# Proteome of primary human skin fibroblasts from control donors (rows 1–471 of 3775)

Primary fibroblasts were grown from skin punch biopsies of two people without genetic defects who had been hospitalized for sepsis. They served as healthy controls in a study of inherited mitochondrial complex I deficiency. The cells were grown to near confluence in high-glucose medium with fetal bovine serum, lysed under denaturing conditions, and their proteins measured by label-free mass spectrometry.

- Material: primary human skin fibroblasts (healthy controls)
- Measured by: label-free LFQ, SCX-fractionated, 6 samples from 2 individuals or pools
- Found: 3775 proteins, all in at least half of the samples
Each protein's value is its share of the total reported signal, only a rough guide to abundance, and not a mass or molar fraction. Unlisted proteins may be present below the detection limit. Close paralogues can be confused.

gene	description	amount (ppm)	seen_in
VIM	Vimentin	65000	6/6
AHNAK	Neuroblast differentiation-associated protein AHNAK	31000	6/6
MYH9	Myosin-9	20000	6/6
FLNA	Filamin-A	18000	6/6
ACTG1	Actin, cytoplasmic 2	16000	6/6
ANXA2/ANXA2P2	Annexin A2	15000	6/6
LMNA	Prelamin-A/C	12000	6/6
GAPDH	Glyceraldehyde-3-phosphate dehydrogenase	11000	6/6
TUBB4B	Tubulin beta-4B chain	11000	6/6
PKM	Pyruvate kinase PKM	10000	6/6
LGALS1	Galectin-1	10000	6/6
TLN1	Talin-1	9800	6/6
HSPA8	Heat shock cognate 71 kDa protein	9300	6/6
ANXA1	Annexin A1	9300	6/6
PLEC	Plectin	8800	6/6
HSPA5	Endoplasmic reticulum chaperone BiP	8000	6/6
TUBA1A	Tubulin alpha-1A chain	7300	6/6
ENO1	Alpha-enolase	7200	6/6
FLNB	Filamin-B	7200	6/6
S100A6	Protein S100-A6	7200	6/6
CFL1	Cofilin-1	6500	6/6
EEF1A1/EEF1A1P5	Elongation factor 1-alpha 1	6500	6/6
H4C1	Histone H4	6400	6/6
TPI1	Triosephosphate isomerase	5600	6/6
PDIA3	Protein disulfide-isomerase A3	5400	6/6
TMSB4X	Thymosin beta-4	5300	6/6
VCL	Vinculin	5300	6/6
ALDOA	Fructose-bisphosphate aldolase A	5300	6/6
P4HB	Protein disulfide-isomerase	5200	6/6
SPTAN1	Spectrin alpha chain, non-erythrocytic 1	4700	6/6
ANXA5	Annexin A5	4700	6/6
EEF2	Elongation factor 2	4600	6/6
ACTN4	Alpha-actinin-4	4600	6/6
HSP90AB1	Heat shock protein HSP 90-beta	4500	6/6
FN1	Fibronectin	4400	6/6
TAGLN	Transgelin	4400	6/6
H2AC18/H2AC20	Histone H2A type 2-A	4400	6/6
PRDX1	Peroxiredoxin-1	4200	6/6
PFN1	Profilin-1	4100	6/6
LDHA	L-lactate dehydrogenase A chain	4100	6/6
MAP4	Microtubule-associated protein	4100	6/6
HSP90B1	Endoplasmin	4100	6/6
PGK1	Phosphoglycerate kinase 1	3900	6/6
TPM1	Tropomyosin alpha-1 chain	3900	6/6
PPIA	Peptidyl-prolyl cis-trans isomerase A	3800	6/6
ACTN1	Alpha-actinin-1	3800	6/6
YWHAZ	14-3-3 protein zeta/delta	3600	6/6
CAVIN1	Caveolae-associated protein 1	3600	6/6
CALU	Calumenin	3500	6/6
SPTBN1	Spectrin beta chain, non-erythrocytic 1	3400	6/6
TUBB	Tubulin beta chain	3200	6/6
CALD1	Caldesmon	3200	6/6
MAP1B	Microtubule-associated protein 1B	3100	6/6
H2BC14/H2BC15/H2BC9/…	Histone H2B type 1-M	2900	6/6
TXN	Thioredoxin	2900	6/6
RRBP1	Ribosome-binding protein 1	2800	6/6
SERPINH1	Serpin H1	2800	6/6
CAP1	Adenylyl cyclase-associated protein 1	2700	6/6
VCP	Transitional endoplasmic reticulum ATPase	2600	6/6
MYL6	Myosin light polypeptide 6	2600	6/6
COL1A1	Collagen alpha-1(I) chain	2500	6/6
PLS3	Plastin-3	2500	6/6
HSPD1	60 kDa heat shock protein, mitochondrial	2500	6/6
PPIB	Peptidyl-prolyl cis-trans isomerase B	2400	6/6
YWHAQ	14-3-3 protein theta	2400	6/6
ANXA6	Annexin A6	2400	6/6
IQGAP1	Ras GTPase-activating-like protein IQGAP1	2300	6/6
TNC	Tenascin	2300	6/6
PLIN3	Perilipin-3	2200	6/6
NME1-NME2	Nucleoside diphosphate kinase	2200	6/6
CKAP4	Cytoskeleton-associated protein 4	2200	6/6
DPYSL2	Dihydropyrimidinase-related protein 2	2200	6/6
YWHAE	14-3-3 protein epsilon	2200	6/6
TAGLN2	Transgelin-2	2200	6/6
EIF5A/EIF5AL1	Eukaryotic translation initiation factor 5A-1	2200	6/6
ARHGDIA	Rho GDP-dissociation inhibitor 1	2100	6/6
MSN	Moesin	2100	6/6
MVP	Major vault protein	2100	6/6
RPL4	Large ribosomal subunit protein uL4	2100	6/6
RPLP2	Large ribosomal subunit protein P2	2000	6/6
S100A10	Protein S100-A10	2000	6/6
S100A4	Protein S100-A4	1900	6/6
TMSB10	Thymosin beta-10	1900	6/6
HSPB1	Heat shock protein beta-1	1900	6/6
DBN1	Drebrin	1900	6/6
PGAM1	Phosphoglycerate mutase 1	1900	6/6
PCBP1	Poly(rC)-binding protein 1	1900	6/6
MDH2	Malate dehydrogenase, mitochondrial	1800	6/6
RPL7A	Large ribosomal subunit protein eL8	1800	6/6
SND1	Staphylococcal nuclease domain-containing protein 1	1800	6/6
RPL17	Large ribosomal subunit protein uL22	1800	6/6
TPM3	Tropomyosin 3	1800	6/6
PDIA4	Protein disulfide-isomerase A4	1800	6/6
HNRNPK	Heterogeneous nuclear ribonucleoprotein K	1800	6/6
EEF1D	Elongation factor 1-delta	1800	6/6
ACTA2/ACTG2	Actin, aortic smooth muscle	1800	6/6
HSP90AA1	Heat shock protein HSP 90-alpha	1800	6/6
CALR	Calreticulin	1700	6/6
HSPA1B/HSPA1A	Heat shock 70 kDa protein 1B	1700	6/6
HNRNPU	Heterogeneous nuclear ribonucleoprotein U	1700	6/6
TPM4	Tropomyosin alpha-4 chain	1700	6/6
SH3BGRL3	SH3 domain-binding glutamic acid-rich-like protein 3	1700	6/6
CLIC4	Chloride intracellular channel protein 4	1600	6/6
AKAP12	A-kinase anchor protein 12	1600	6/6
CAST	Calpastatin	1600	6/6
HNRNPM	Heterogeneous nuclear ribonucleoprotein M	1600	6/6
SYNCRIP	Heterogeneous nuclear ribonucleoprotein Q	1600	6/6
TXNDC5	Thioredoxin domain-containing protein 5	1600	6/6
RPS3A	Small ribosomal subunit protein eS1	1600	6/6
CALM2	Calmodulin	1600	6/6
RPS8	Small ribosomal subunit protein eS8	1600	6/6
CLIC1	Chloride intracellular channel protein 1	1500	6/6
RNH1	Ribonuclease inhibitor	1500	6/6
HDLBP	Vigilin	1500	6/6
BASP1	Brain acid soluble protein 1	1500	6/6
UBA1	Ubiquitin-like modifier-activating enzyme 1	1500	6/6
EEF1B2	Elongation factor 1-beta	1500	6/6
RPS4X	Small ribosomal subunit protein eS4, X isoform	1500	6/6
HSPB7	Heat shock protein beta-7	1500	6/6
COL1A2	Collagen alpha-2(I) chain	1500	6/6
UGDH	UDP-glucose 6-dehydrogenase	1400	6/6
ATP5F1B	ATP synthase F(1) complex subunit beta, mitochondrial	1400	6/6
ITGB1	Integrin beta-1	1400	6/6
CCT8	T-complex protein 1 subunit theta	1400	6/6
WDR1	WD repeat-containing protein 1	1400	6/6
S100A11	Protein S100-A11	1400	6/6
H1-2	Histone H1.2	1400	6/6
NCL	Nucleolin	1400	6/6
CORO1C	Coronin-1C	1400	6/6
GSTP1	Glutathione S-transferase P	1400	6/6
YWHAB	14-3-3 protein beta/alpha	1400	6/6
HNRNPA2B1	Heterogeneous nuclear ribonucleoproteins A2/B1	1400	6/6
NPM1	Nucleophosmin	1400	6/6
NT5E	5'-nucleotidase	1300	6/6
LIMA1	LIM domain and actin-binding protein 1	1300	6/6
CCT3	T-complex protein 1 subunit gamma	1300	6/6
RPL5	Large ribosomal subunit protein uL18	1300	6/6
PDIA6	Protein disulfide-isomerase A6	1300	6/6
RPS3	Small ribosomal subunit protein uS3	1300	6/6
RPL12	Large ribosomal subunit protein uL11	1300	6/6
VDAC1	Non-selective voltage-gated ion channel VDAC1	1300	6/6
HMGB1/HMGB1P1	High mobility group protein B1	1300	6/6
HSPA9	Stress-70 protein, mitochondrial	1300	6/6
RPS14	Small ribosomal subunit protein uS11	1200	6/6
LRRC59	Leucine-rich repeat-containing protein 59	1200	6/6
RPS27A	Ubiquitin-ribosomal protein eS31 fusion protein	1200	6/6
TKT	Transketolase	1200	6/6
RPL8	Large ribosomal subunit protein uL2	1200	6/6
RPS13	Small ribosomal subunit protein uS15	1200	6/6
DBI	Acyl-CoA-binding protein	1200	6/6
FHL1	Four and a half LIM domains protein 1	1200	6/6
LASP1	LIM and SH3 domain protein 1	1200	6/6
NAP1L1	Nucleosome assembly protein 1-like 1	1200	6/6
DYNC1H1	Cytoplasmic dynein 1 heavy chain 1	1200	6/6
RPS12	Small ribosomal subunit protein eS12	1200	6/6
SEPTIN11	Septin-11	1200	6/6
EEA1	Early endosome antigen 1	1100	6/6
CTSB	Cathepsin B	1100	6/6
FSCN1	Fascin	1100	6/6
EPRS1	Bifunctional glutamate/proline--tRNA ligase	1100	6/6
MYH10	Myosin-10	1100	6/6
PRKCSH	Glucosidase 2 subunit beta	1100	6/6
PABPC1	Polyadenylate-binding protein 1	1100	6/6
FKBP10	Peptidyl-prolyl cis-trans isomerase FKBP10	1100	6/6
ACLY	ATP-citrate synthase	1100	6/6
SOD1	Superoxide dismutase [Cu-Zn]	1100	6/6
PCBP2	Poly(rC)-binding protein 2	1100	6/6
RPL3	Large ribosomal subunit protein uL3	1100	6/6
TUBB6	Tubulin beta-6 chain	1100	6/6
HNRNPC	Heterogeneous nuclear ribonucleoproteins C1/C2	1100	6/6
CTNNA1	Catenin alpha-1	1100	6/6
DPYSL3	Dihydropyrimidinase-related protein 3	1000	6/6
PRDX6	Peroxiredoxin-6	1000	6/6
CCT6A	T-complex protein 1 subunit zeta	1000	6/6
YWHAG	14-3-3 protein gamma	1000	6/6
HSPA4	Heat shock 70 kDa protein 4	1000	6/6
FKBP1A	Peptidyl-prolyl cis-trans isomerase FKBP1A	1000	6/6
RCN1	Reticulocalbin-1	1000	6/6
EIF4G1	Eukaryotic translation initiation factor 4 gamma 1	1000	6/6
GSN	Gelsolin	1000	6/6
RPL10/RPL10L	Large ribosomal subunit protein uL16	1000	6/6
RPS7	Small ribosomal subunit protein eS7	1000	6/6
PDCD6IP	Programmed cell death 6-interacting protein	1000	6/6
CCT2	T-complex protein 1 subunit beta	1000	6/6
CANX	Calnexin	1000	6/6
GDI2	Rab GDP dissociation inhibitor beta	990	6/6
SEPTIN9	Septin-9	990	6/6
PARK7	Parkinson disease protein 7	990	6/6
RPS2	Small ribosomal subunit protein uS5	980	6/6
RPL10A	Large ribosomal subunit protein uL1	980	6/6
RAN	GTP-binding nuclear protein Ran	980	6/6
RPL24	Large ribosomal subunit protein eL24	980	6/6
CSTB	Cystatin-B	970	6/6
H1-5	Histone H1.5	970	6/6
TUBB8	Tubulin beta-8 chain	970	6/6
RPSA	Small ribosomal subunit protein uS2	960	6/6
RPL7	Large ribosomal subunit protein uL30	960	6/6
ZYX	Zyxin	950	6/6
CD44	CD44 antigen	940	6/6
CAPZA1	F-actin-capping protein subunit alpha-1	940	6/6
HADHA	Trifunctional enzyme subunit alpha, mitochondrial	940	6/6
CLTC	Clathrin heavy chain 1	930	6/6
UCHL1	Ubiquitin carboxyl-terminal hydrolase isozyme L1	930	6/6
EHD2	EH domain-containing protein 2	910	6/6
RPS17	Small ribosomal subunit protein eS17	900	6/6
HNRNPA1/HNRNPA1L2	Heterogeneous nuclear ribonucleoprotein A1	900	6/6
RPS6	Small ribosomal subunit protein eS6	890	6/6
PEBP1	Phosphatidylethanolamine-binding protein 1	890	6/6
CCT5	T-complex protein 1 subunit epsilon	860	6/6
RPL13	Large ribosomal subunit protein eL13	860	6/6
RPS28	Small ribosomal subunit protein eS28	860	6/6
SEPTIN7	Septin-7	850	6/6
MYL12A/MYL12B	Myosin regulatory light chain 12A	850	6/6
STIP1	Stress-induced-phosphoprotein 1	840	6/6
CRABP2	Cellular retinoic acid-binding protein 2	840	6/6
VDAC2	Non-selective voltage-gated ion channel VDAC2	830	6/6
KPNB1	Importin subunit beta-1	820	6/6
H2AC6/H2AC14/H2AC12/…	Histone H2A type 1-C	820	6/6
LMO7	LIM domain only protein 7	810	6/6
PPA1	Inorganic pyrophosphatase	810	6/6
PA2G4	Proliferation-associated protein 2G4	800	6/6
RPL6	Large ribosomal subunit protein eL6	790	6/6
LMNB2	Lamin-B2	790	6/6
RPL14	Large ribosomal subunit protein eL14	790	6/6
EHD1	EH domain-containing protein 1	780	6/6
MDH1	Malate dehydrogenase, cytoplasmic	780	6/6
CDV3	Protein CDV3 homolog	780	6/6
CCT4	T-complex protein 1 subunit delta	770	6/6
COL6A1	Collagen alpha-1(VI) chain	770	6/6
RPS25	Small ribosomal subunit protein eS25	770	6/6
TUBB3	Tubulin beta-3 chain	770	6/6
ACTR3	Actin-related protein 3	760	6/6
RPL21	Large ribosomal subunit protein eL21	760	6/6
HNRNPA3	Heterogeneous nuclear ribonucleoprotein A3	760	6/6
RPL23	Large ribosomal subunit protein uL14	750	6/6
EEF1G	Elongation factor 1-gamma	740	6/6
ILF3	Interleukin enhancer-binding factor 3	740	6/6
RPL30	Large ribosomal subunit protein eL30	730	6/6
ATIC	Bifunctional purine biosynthesis protein ATIC	730	6/6
S100A13	Protein S100-A13	720	6/6
PTBP1	Polypyrimidine tract-binding protein 1	720	6/6
RPL22	Large ribosomal subunit protein eL22	720	6/6
CNN3	Calponin-3	720	6/6
CSRP1	Cysteine and glycine-rich protein 1	720	6/6
EIF4A1	Eukaryotic initiation factor 4A-I	720	6/6
AHNAK2	Protein AHNAK2	710	6/6
HNRNPDL	Heterogeneous nuclear ribonucleoprotein D-like	710	6/6
DSTN	Destrin	710	6/6
RPS24	Small ribosomal subunit protein eS24	700	6/6
RPL23A	Large ribosomal subunit protein uL23	700	6/6
RPL11	Large ribosomal subunit protein uL5	700	6/6
DCTN2	Dynactin subunit 2	690	6/6
HMGA1	High mobility group protein HMG-I/HMG-Y	690	6/6
RPL18	Large ribosomal subunit protein eL18	690	6/6
HNRNPD	Heterogeneous nuclear ribonucleoprotein D0	680	6/6
G3BP1	Ras GTPase-activating protein-binding protein 1	680	6/6
GPI	Glucose-6-phosphate isomerase	680	6/6
ANXA11	Annexin A11	670	6/6
MYOF	Myoferlin	660	6/6
CD59	CD59 glycoprotein	660	6/6
STMN1	Stathmin	660	6/6
H3C15	Histone H3.2	660	6/6
FHL2	Four and a half LIM domains protein 2	660	6/6
YWHAH	14-3-3 protein eta	660	6/6
ADIRF	Adipogenesis regulatory factor	660	6/6
RCN3	Reticulocalbin-3	650	6/6
CYB5R3	NADH-cytochrome b5 reductase 3	650	6/6
RPL32	Large ribosomal subunit protein eL32	640	6/6
MIF	Macrophage migration inhibitory factor	640	6/6
HNRNPL	Heterogeneous nuclear ribonucleoprotein L	640	6/6
KIF5B	Kinesin-1 heavy chain	640	6/6
ATP5F1A	ATP synthase F(1) complex subunit alpha, mitochondrial	640	6/6
PALM2AKAP2	PALM2-AKAP2 fusion protein	640	6/6
ANPEP	Aminopeptidase N	630	6/6
HSPE1	10 kDa heat shock protein, mitochondrial	630	6/6
RPS21	Small ribosomal subunit protein eS21	630	6/6
COL6A3	Collagen alpha-3(VI) chain	630	6/6
PSMA7	Proteasome subunit alpha type-7	630	6/6
CBR1	Carbonyl reductase [NADPH] 1	630	6/6
NACA	Nascent polypeptide-associated complex subunit alpha	630	6/6
HDGF	Hepatoma-derived growth factor	630	6/6
ACTR2	Actin-related protein 2	620	6/6
RPS18	Small ribosomal subunit protein uS13	620	6/6
RPS5	Small ribosomal subunit protein uS7	610	6/6
PRDX5	Peroxiredoxin-5, mitochondrial	610	6/6
PPP2R1A	Serine/threonine-protein phosphatase 2A 65 kDa regulatory subunit A alpha isoform	610	6/6
CRIP1	Cysteine-rich protein 1	610	6/6
CSE1L	Exportin-2	610	6/6
TALDO1	Transaldolase	600	6/6
VAT1	Synaptic vesicle membrane protein VAT-1 homolog	600	6/6
KHSRP	Far upstream element-binding protein 2	600	6/6
RPS19	Small ribosomal subunit protein eS19	600	6/6
COL12A1	Collagen alpha-1(XII) chain	600	6/6
MTHFD1	C-1-tetrahydrofolate synthase, cytoplasmic	600	6/6
CAPG	Macrophage-capping protein	600	6/6
TCP1	T-complex protein 1 subunit alpha	590	6/6
SFPQ	Splicing factor, proline- and glutamine-rich	590	6/6
FHOD1	FH1/FH2 domain-containing protein 1	590	6/6
PSMA1	Proteasome subunit alpha type-1	580	6/6
DCTN1	Dynactin subunit 1	580	6/6
H2BC21/H2BC3/H2BC17/…	Histone H2B type 2-E	580	6/6
DDX5	Probable ATP-dependent RNA helicase DDX5	580	6/6
GLUD1/GLUD2	Glutamate dehydrogenase 1, mitochondrial	580	6/6
ALDH1A3	Retinaldehyde dehydrogenase 3	570	6/6
TPT1	Translationally-controlled tumor protein	560	6/6
ARPC1B	Actin-related protein 2/3 complex subunit 1B	560	6/6
RPS16	Small ribosomal subunit protein uS9	560	6/6
SEPTIN2	Septin-2	560	6/6
SET/SETSIP	Protein SET	560	6/6
PTGES3	Prostaglandin E synthase 3	560	6/6
LMNB1	Lamin-B1	560	6/6
HSPH1	Heat shock protein 105 kDa	560	6/6
PGD	6-phosphogluconate dehydrogenase, decarboxylating	560	6/6
COPA	Coatomer subunit alpha	560	6/6
CAVIN3	Caveolae-associated protein 3	550	6/6
RPS20	Small ribosomal subunit protein uS10	550	6/6
EIF1	Eukaryotic translation initiation factor 1	550	6/6
PPP1R12A	Protein phosphatase 1 regulatory subunit 12A	550	6/6
HYOU1	Hypoxia up-regulated protein 1	540	6/6
LGALS3	Galectin-3	540	6/6
PDLIM5	PDZ and LIM domain protein 5	540	6/6
FASN	Fatty acid synthase	540	6/6
RTCB	RNA-splicing ligase RtcB homolog	540	6/6
CTSD	Cathepsin D	530	6/6
PRDX3	Thioredoxin-dependent peroxide reductase, mitochondrial	530	6/6
ACO2	Aconitate hydratase, mitochondrial	530	6/6
CD81	CD81 antigen	530	6/6
P4HA1	Prolyl 4-hydroxylase subunit alpha-1	530	6/6
RPS9	Small ribosomal subunit protein uS4	520	6/6
LDHB	L-lactate dehydrogenase B chain	520	6/6
GSTO1	Glutathione S-transferase omega-1	520	6/6
XRCC6	X-ray repair cross-complementing protein 6	520	6/6
AK1	Adenylate kinase isoenzyme 1	510	6/6
CCT7	T-complex protein 1 subunit eta	510	6/6
RACK1	Small ribosomal subunit protein RACK1	510	6/6
MYDGF	Myeloid-derived growth factor	510	6/6
DDX1	ATP-dependent RNA helicase DDX1	510	6/6
HTRA1	Serine protease HTRA1	500	6/6
MAP1A	Microtubule-associated protein 1A	500	6/6
TPD52L2	Tumor protein D54	500	6/6
AARS1	Alanine--tRNA ligase, cytoplasmic	500	6/6
DST	Dystonin	490	6/6
RARS1	Arginine--tRNA ligase, cytoplasmic	490	6/6
TGFBI	Transforming growth factor-beta-induced protein ig-h3	480	6/6
TXNL1	Thioredoxin-like protein 1	480	6/6
IMPDH2	Inosine-5'-monophosphate dehydrogenase 2	480	6/6
CNBP	CCHC-type zinc finger nucleic acid binding protein	480	6/6
GSPT1	Eukaryotic peptide chain release factor GTP-binding subunit ERF3A	480	6/6
RPS15A	Small ribosomal subunit protein uS8	470	6/6
AP2B1	AP-2 complex subunit beta	470	6/6
PSMA6	Proteasome subunit alpha type-6	470	6/6
FABP5	Fatty acid-binding protein 5	470	6/6
PRKDC	DNA-dependent protein kinase catalytic subunit	470	6/6
TUFM	Elongation factor Tu, mitochondrial	470	6/6
ERP29	Endoplasmic reticulum resident protein 29	470	6/6
EIF5	Eukaryotic translation initiation factor 5	470	6/6
FKBP3	Peptidyl-prolyl cis-trans isomerase FKBP3	470	6/6
MTPN	Myotrophin	470	6/6
ARPC5	Actin-related protein 2/3 complex subunit 5	460	6/6
SNX9	Sorting nexin-9	460	6/6
PDLIM7	PDZ and LIM domain protein 7	460	6/6
TRIM28	Transcription intermediary factor 1-beta	460	6/6
COPG1	Coatomer subunit gamma-1	460	6/6
CRIP2	Cysteine-rich protein 2	460	6/6
RANBP1	Ran-specific GTPase-activating protein	460	6/6
CAPRIN1	Caprin-1	460	6/6
HSPG2	Basement membrane-specific heparan sulfate proteoglycan core protein	460	6/6
PCNA	Proliferating cell nuclear antigen	460	6/6
YBX1	Y-box-binding protein 1	460	6/6
HINT1	Adenosine 5'-monophosphoramidase HINT1	450	6/6
ACTB	Actin, cytoplasmic 1	450	4/6
DDX17	Probable ATP-dependent RNA helicase DDX17	450	6/6
PSAP	Prosaposin	450	6/6
RBMX	RNA-binding motif protein, X chromosome	450	6/6
MARCKS	Myristoylated alanine-rich C-kinase substrate	450	6/6
RPLP0/RPLP0P6	Large ribosomal subunit protein uL10	450	6/6
RPN1	Dolichyl-diphosphooligosaccharide--protein glycosyltransferase subunit 1	450	6/6
SF3B2	Splicing factor 3B subunit 2	450	6/6
FBN1	Fibrillin-1	450	6/6
RPL29	Large ribosomal subunit protein eL29	450	6/6
ATP5PD	ATP synthase peripheral stalk subunit d, mitochondrial	440	6/6
PSMA5	Proteasome subunit alpha type-5	440	6/6
RTN4	Reticulon-4	440	6/6
RPL13A	Large ribosomal subunit protein uL13	440	6/6
SCP2	Sterol carrier protein 2	440	6/6
RPL27	Large ribosomal subunit protein eL27	430	6/6
MANF	Mesencephalic astrocyte-derived neurotrophic factor	430	6/6
EFHD2	EF-hand domain-containing protein D2	430	6/6
DAB2	Disabled homolog 2	430	6/6
GANAB	Neutral alpha-glucosidase AB	430	6/6
FKBP9	Peptidyl-prolyl cis-trans isomerase FKBP9	430	6/6
MYO1C	Unconventional myosin-Ic	430	6/6
RPS11	Small ribosomal subunit protein uS17	430	6/6
ATP2B4	Plasma membrane calcium-transporting ATPase 4	430	6/6
RPS23	Small ribosomal subunit protein uS12	420	6/6
HADHB	Trifunctional enzyme subunit beta, mitochondrial	420	6/6
COL3A1	Collagen alpha-1(III) chain	420	6/6
PEA15	Astrocytic phosphoprotein PEA-15	420	6/6
UTRN	Utrophin	420	6/6
CNN2	Calponin-2	410	6/6
FUS	RNA-binding protein FUS	410	6/6
DBNL	Drebrin-like protein	410	6/6
AKR1C1	Aldo-keto reductase family 1 member C1	410	6/6
CAPNS1	Calpain small subunit 1	410	6/6
PAK2	Serine/threonine-protein kinase PAK 2	410	6/6
SEC31A	Protein transport protein Sec31A	410	6/6
RAB7A	Ras-related protein Rab-7a	400	6/6
HNRNPR	Heterogeneous nuclear ribonucleoprotein R	400	6/6
KLC1	Kinesin light chain 1	400	6/6
UFM1	Ubiquitin-fold modifier 1	400	6/6
CDC37	Hsp90 co-chaperone Cdc37	400	6/6
COTL1	Coactosin-like protein	400	6/6
HSPB6	Heat shock protein beta-6	400	6/6
DDX39B	Spliceosome RNA helicase DDX39B	400	6/6
CTTN	Src substrate cortactin	390	6/6
FAU	Ubiquitin-like FUBI-ribosomal protein eS30 fusion protein	390	6/6
RPL9	Large ribosomal subunit protein uL6	390	6/6
RHOA	Transforming protein RhoA	390	6/6
PHGDH	D-3-phosphoglycerate dehydrogenase	390	6/6
CKB	Creatine kinase B-type	390	6/6
ADH5	Alcohol dehydrogenase class-3	390	6/6
HNRNPH1	Heterogeneous nuclear ribonucleoprotein H	390	6/6
YARS1	Tyrosine--tRNA ligase, cytoplasmic	390	6/6
RPS26	Small ribosomal subunit protein eS26	390	6/6
MATR3	Matrin-3	390	6/6
ST13/ST13P4	Hsc70-interacting protein	380	6/6
PSMB1	Proteasome subunit beta type-1	380	6/6
ACAA2	3-ketoacyl-CoA thiolase, mitochondrial	380	6/6
AKR1C3	Aldo-keto reductase family 1 member C3	380	6/6
IPO5	Importin-5	380	6/6
PSMC3	26S proteasome regulatory subunit 6A	380	6/6
PYGB	Glycogen phosphorylase, brain form	380	6/6
TUBA1B	Tubulin alpha-1B chain	380	6/6
ATP1A1	Sodium/potassium-transporting ATPase subunit alpha-1	380	6/6
CFL2	Cofilin-2	380	6/6
EPB41L2	Band 4.1-like protein 2	380	6/6
LAP3	Cytosol aminopeptidase	380	6/6
CD99	CD99 antigen	370	6/6
TMEM263	Transmembrane protein 263	370	6/6
SUB1	Activated RNA polymerase II transcriptional coactivator p15	370	6/6
BANF1	Barrier-to-autointegration factor	370	6/6
CBX3	Chromobox protein homolog 3	370	6/6
EIF3B	Eukaryotic translation initiation factor 3 subunit B	370	6/6
HNRNPUL2	Heterogeneous nuclear ribonucleoprotein U-like protein 2	370	6/6
CACYBP	Calcyclin-binding protein	370	6/6
PSMD2	26S proteasome non-ATPase regulatory subunit 2	370	6/6
TBCB	Tubulin-folding cofactor B	360	6/6
NUMA1	Nuclear mitotic apparatus protein 1	360	6/6
COPB2	Coatomer subunit beta'	360	6/6
CCN1	CCN family member 1	360	6/6
LPP	Lipoma-preferred partner	360	6/6
COX5B	Cytochrome c oxidase subunit 5B, mitochondrial	360	6/6
HP1BP3	Heterochromatin protein 1-binding protein 3	360	6/6
PFKP	ATP-dependent 6-phosphofructokinase, platelet type	360	6/6
UGP2	UTP--glucose-1-phosphate uridylyltransferase	350	6/6
CAPZA2	F-actin-capping protein subunit alpha-2	350	6/6
ATP2A2	Sarcoplasmic/endoplasmic reticulum calcium ATPase 2	350	6/6
GARS1	Glycine--tRNA ligase	350	6/6
DLST	Dihydrolipoyllysine-residue succinyltransferase component of 2-oxoglutarate dehydrogenase complex, mitochondrial	350	6/6
STRAP	Serine-threonine kinase receptor-associated protein	350	6/6
MACROH2A1	Core histone macro-H2A.1	350	6/6
BAG2	BAG family molecular chaperone regulator 2	350	6/6
CAPZB	F-actin-capping protein subunit beta	350	6/6
U2AF2	Splicing factor U2AF 65 kDa subunit	350	6/6
KTN1	Kinectin	350	6/6
IDH2	Isocitrate dehydrogenase [NADP], mitochondrial	350	6/6
PDLIM1	PDZ and LIM domain protein 1	340	6/6
RPL27A	Large ribosomal subunit protein uL15	340	6/6
IMMT	MICOS complex subunit MIC60	340	6/6
SWAP70	Switch-associated protein 70	340	6/6
ALCAM	CD166 antigen	340	6/6

Vimentin, the intermediate filament typical of mesenchymal cells, leads the list, followed by large cytoskeletal and actin-binding proteins such as AHNAK, non-muscle myosin-9, filamins and talin. Glycolytic enzymes (GAPDH, pyruvate kinase, enolase, triosephosphate isomerase, aldolase, lactate dehydrogenase A) and ER chaperones are also prominent, as expected for cultured fibroblasts. Secreted matrix proteins such as fibronectin and collagen VI are detected, though a cell lysate captures only the matrix that stays attached to the cells. Values are each protein's share of the total measured intensity, not absolute amounts. The six replicates are three cultures from each of two donors.